# Mus musculus Kinesin-like protein KIF3C (Kif3c)

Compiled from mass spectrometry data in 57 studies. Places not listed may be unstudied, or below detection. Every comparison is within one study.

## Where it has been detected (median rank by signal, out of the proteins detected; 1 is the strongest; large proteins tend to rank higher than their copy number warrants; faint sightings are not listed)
  cortical GFP-negative cells  no. 1100 of 3900 (2 studies, 580 to 1600)
  MH22a cells  no. 1700 of 6300 (1 study)
  Purkinje cells  no. 1200 of 2600 (1 study)
  spermatocytes  no. 2000 of 7000 (1 study)
  round spermatids  no. 2100 of 7000 (1 study)
  striatum  no. 2600 of 7200 (4 studies, 490 to 4100)
  spermatogonia  no. 2700 of 7300 (1 study)
  cerebral cortex  no. 2700 of 6800 (7 studies, 510 to 4200)
  primary neurons  no. 3500 of 9200 (1 study)
  hippocampus  no. 3000 of 6700 (8 studies, middle half 2300 to 3700)
  brain  no. 3000 of 6900 (11 studies, middle half 2800 to 3600)
  cortical neurons  no. 3100 of 6900 (3 studies, 2300 to 3300)
  cerebellum  no. 2900 of 6000 (3 studies, 2200 to 3400)
  hypothalamus  no. 3300 of 6700 (2 studies)
  sciatic nerve  no. 3300 of 6700 (4 studies, 2500 to 4500)
  thalamus  no. 3900 of 8800 (1 study)
  NIH-3T3 cells  no. 3100 of 5700 (1 study)
  NSC-34 cells  no. 3400 of 6300 (1 study)
  dorsal root ganglion  no. 4000 of 8800 (2 studies, 3700 to 4400)
  prefrontal cortex  no. 3700 of 6300 (2 studies, 3400 to 4100)
  ML-1 cells  no. 4200 of 7100 (1 study)
  liver  no. 5000 of 7700 (2 studies, 3200 to 6700)
  glomeruli  no. 5900 of 9700 (1 study)
  kidney  no. 6200 of 11000 (1 study)

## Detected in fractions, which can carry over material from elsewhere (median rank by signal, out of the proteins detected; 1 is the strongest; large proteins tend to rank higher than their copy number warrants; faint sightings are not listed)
  striatum, synaptosomes  no. 1600 of 7800 (1 study)

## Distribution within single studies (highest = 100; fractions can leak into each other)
  brain 100, kidney 40, liver 32
  sciatic nerve 100, dorsal root ganglion 49, dorsal spinal cord 30

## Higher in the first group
  sorted male germ cells from mouse testis; zygotene vs leptotene spermatocytes: 3.7× (n=3)

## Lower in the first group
  mouse EPP2 pancreatic cancer cells with doxycycline-induced Cas9; Elp3 knockout vs control, both with 50 nM rapamycin: 1.8× (n=5)
  sciatic nerve of 4-week-old male mice; spared nerve injury vs sham surgery, 14 days after: 1.6× (n=6)
  sorted male germ cells from mouse testis; early pachytene vs zygotene spermatocytes: 2.2× (n=3)
  testes of adult mice; Mov10l1 conditional knockout vs littermate control: 1.7× (n=5)

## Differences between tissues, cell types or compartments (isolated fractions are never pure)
  Mus musculus; GFP-positive interneurons vs GFP-negative cells, both sham: 2.3× lower (n=6)
  Mus musculus; kidney vs brain: 2.6× lower (n=2)
  Mus musculus; liver vs brain: 3.2× lower (n=2)

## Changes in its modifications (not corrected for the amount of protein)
  S749 phosphorylation (O35066): cortex of 4-6 week-old mice; TrkC D240A;D242A knock-in vs wild type: 1.3× higher (n=4)
  S764 phosphorylation (O35066): quiescent primary lung fibroblasts from mice, grown to confluence in culture; 32 °C vs 37 °C, both in 350 mOsm/l medium: 1.5× lower (n=2)
  S768 phosphorylation (O35066): hippocampus of adult male C57BL/6N mice; pilocarpine-induced status epilepticus vs mock treatment, both 4 h after, diazepam given to both: 1.3× lower (n=4)